Title: rnf181, E3 ubiquitin-protein ligase RNF181 in Danio rerio

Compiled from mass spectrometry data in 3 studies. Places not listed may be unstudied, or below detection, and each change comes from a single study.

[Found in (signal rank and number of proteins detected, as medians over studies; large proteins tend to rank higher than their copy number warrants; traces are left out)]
- larval trunk | rank 800 of 5700 (1 study)
- sperm | rank 2900 of 4700 (1 study)
- PAC2 cells | rank 4400 of 6400 (1 study)

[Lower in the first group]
- zebrafish PAC2 embryonic cell line cultured cells | day 18 (early stationary phase) vs day 7 (mid-exponential phase) | 1.6-fold (n=3)